== PC 15:0_18:1 ==

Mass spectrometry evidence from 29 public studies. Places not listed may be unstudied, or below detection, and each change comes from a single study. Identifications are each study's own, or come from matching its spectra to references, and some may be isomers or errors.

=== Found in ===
- blood plasma (Homo sapiens) [4 studies]
- liver (Mus musculus) [3 studies]
- blood serum (Homo sapiens) [2 studies]
- left ventricle (Homo sapiens) [2 studies]
- bone marrow-derived macrophages (Mus musculus) [2 studies]
- right ventricle (Ovis aries) [2 studies]
- skeletal muscle (Danio rerio) [1 study]
- whole body (Haemonchus contortus) [1 study]
- dried blood spots (Homo sapiens) [1 study]
- tongue (Homo sapiens) [1 study]
- superior frontal grey matter (Homo sapiens) [1 study]
- superior frontal white matter (Homo sapiens) [1 study]
- superior parietal grey matter (Homo sapiens) [1 study]
- superior parietal white matter (Homo sapiens) [1 study]
- aortic valve (Homo sapiens) [1 study]
- U2OS cells (Homo sapiens) [1 study]
- MCF-7 cells (Homo sapiens) [1 study]
- T-47D cells (Homo sapiens) [1 study]
- A549 cells (Homo sapiens) [1 study]
- MIA PaCa-2 cells (Homo sapiens) [1 study]
- brain (Mus musculus) [1 study]
- brown adipose tissue (Mus musculus) [1 study]
- ear skin (Mus musculus) [1 study]
- eye (Mus musculus) [1 study]
- blood serum (Mus musculus) [1 study]
- liver tumor (Mus musculus) [1 study]
- CD8+ T cells (Mus musculus) [1 study]
- cultured cells (Mycoplasma mycoides) [1 study]
- spleen (Myotis lucifugus) [1 study]
- spleen (Myotis lucifugus with Pseudogymnoascus destructans) [1 study]
- white adipose tissue (Myotis lucifugus) [1 study]

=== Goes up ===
- deoxycholic acid in drinking water vs plain water, both on chow diet — serum of adult male C57BL/6 mice — 2.4x (n=11)
- TLR2 ligand (48 h) vs untreated — bone marrow-derived macrophages from male C57BL/6J mice — 2.6x (n=4)
- TLR3 ligand (48 h) vs untreated — bone marrow-derived macrophages from male C57BL/6J mice — 3x (n=4)
- TLR4 ligand (48 h) vs untreated — bone marrow-derived macrophages from male C57BL/6J mice — 3.1x (n=4)
- TLR7 ligand (48 h) vs untreated — bone marrow-derived macrophages from male C57BL/6J mice — 2.7x (n=4); this study has 5 more such comparisons
- TLR3 ligand (24 h) vs untreated — bone marrow-derived macrophages differentiated in culture from C57BL/6J mice — 1.8x (n=4)
- TLR4 ligand (24 h) vs untreated — bone marrow-derived macrophages differentiated in culture from C57BL/6J mice — 1.7x (n=4)
- TLR2 ligand (48 h) vs untreated — bone marrow-derived macrophages differentiated in culture from C57BL/6J mice — 2x (n=4)
- TLR3 ligand (48 h) vs untreated — bone marrow-derived macrophages differentiated in culture from C57BL/6J mice — 2x (n=4); this study has 3 more such comparisons
- TLR2 ligand (48 h) vs untreated, wild type — bone marrow-derived macrophages from C57BL/6J mice — 2.2x (n=4)
- TLR3 ligand (48 h) vs untreated, wild type — bone marrow-derived macrophages from C57BL/6J mice — 2.3x (n=3)
- TLR4 ligand (48 h) vs untreated, wild type — bone marrow-derived macrophages from C57BL/6J mice — 2.5x (n=4)
- TLR2 ligand (48 h) vs untreated, TRIF knockout — bone marrow-derived macrophages from C57BL/6J mice — 1.7x (n=4); this study has 2 more such comparisons
- TLR2 ligand (48 h) vs untreated — bone marrow-derived macrophages from C57BL/6J mice — 2.1x (n=4)
- TLR3 ligand (48 h) vs untreated — bone marrow-derived macrophages from C57BL/6J mice — 2.2x (n=4)
- TLR4 ligand (48 h) vs untreated — bone marrow-derived macrophages from C57BL/6J mice — 2.4x (n=4)
- TLR7 ligand (48 h) vs untreated — bone marrow-derived macrophages from C57BL/6J mice — 2x (n=4); this study has 2 more such comparisons
- interferon-beta vs untreated — bone marrow-derived macrophages from C57BL/6J mice, wild-type — 1.7x (n=4)
- interferon-gamma vs untreated — bone marrow-derived macrophages from C57BL/6J mice, wild-type — 1.7x (n=4)
- TLR3 ligand vs untreated — bone marrow-derived macrophages from C57BL/6J mice, wild-type — 1.9x (n=4)
- TLR4 ligand vs untreated — bone marrow-derived macrophages from C57BL/6J mice, wild-type — 1.7x (n=4); this study has 4 more such comparisons
- LPS plus IFNγ vs untreated — bone marrow-derived macrophages from mice — 3.2x (n=4)
- palbociclib (200 nM, 7 days) vs DMSO — human T-47D breast cancer cells — 1.5x (n=4)